Homo sapiens Collagen alpha-5(VI) chain (COL6A5)

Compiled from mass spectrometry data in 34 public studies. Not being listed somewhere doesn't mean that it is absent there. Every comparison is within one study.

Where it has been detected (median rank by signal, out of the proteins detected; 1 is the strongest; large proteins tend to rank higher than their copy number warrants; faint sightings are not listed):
skin dermal-epidermal junction  #49 of 920 (1 study)
alveolar type 2 epithelial cells  #110 of 2600 (1 study)
lung fibroblasts on scaffold  #190 of 390 (1 study)
dermis  #580 of 2300 (3 studies, 470 to 1400)
esophagus  #810 of 3400 (3 studies, 170 to 1500)
transplanted colon organoids  #1100 of 4700 (1 study)
skin  #1100 of 3200 (6 studies, 320 to 2500)
hCMEC/D3 cells  #1200 of 3200 (1 study)
skeletal muscle  #2100 of 5100 (1 study)
lung  #1900 of 4100 (4 studies, 540 to 6600)
nasal mucosa  #2100 of 4000 (1 study)
tumor  #3400 of 6200 (1 study)
cerebral cortex  #3400 of 5500 (1 study)
melanoma  #4500 of 7300 (1 study)
HepG2 cells  #5000 of 7300 (1 study)
lymphoma cell lines  #5800 of 9100 (1 study)

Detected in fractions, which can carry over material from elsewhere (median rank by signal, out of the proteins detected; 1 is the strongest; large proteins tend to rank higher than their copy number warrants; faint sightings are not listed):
lung, extracellular matrix  #45 of 320 (1 study)
skin, soluble ECM extract  #80 of 700 (1 study)
MDA-MB-231 cells, mitochondria  #190 of 2100 (1 study)
lung scaffold, decellularized extracellular matrix  #130 of 480 (1 study)
MCF-12F cells, mitochondria  #330 of 2100 (1 study)
T47D cells, mitochondria  #350 of 2100 (1 study)

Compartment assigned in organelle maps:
cytosol (UniProt gives secreted and extracellular space)  NCI-H1975 cells

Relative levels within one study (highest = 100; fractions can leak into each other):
MDA-MB-231 cells mitochondria 100, MCF-12F cells mitochondria 56, T47D cells mitochondria 43

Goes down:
lesional vs non-lesional skin of psoriasis patients, in laser-microdissected inner epidermis (excluding stratum corneum) of human skin biopsies: 2.6-fold (n=8)
lesional psoriasis skin vs healthy control skin, in laser-microdissected inner epidermis (excluding stratum corneum) of human skin biopsies: 2.2-fold (n=8)
Crohn's disease vs healthy control, in intestinal biopsies (ileum or colon) from newly diagnosed, treatment-naive patients and healthy controls: 1.6-fold (n=67)
lung tumor vs normal tumor-adjacent tissue, in lung tissue of non-small cell lung cancer patients: 4.6-fold (n=25)

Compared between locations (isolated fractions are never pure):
nuclear vs cytoplasmic fraction, mock-infected, in Homo sapiens foreskin fibroblasts: 2.7-fold higher (n=3)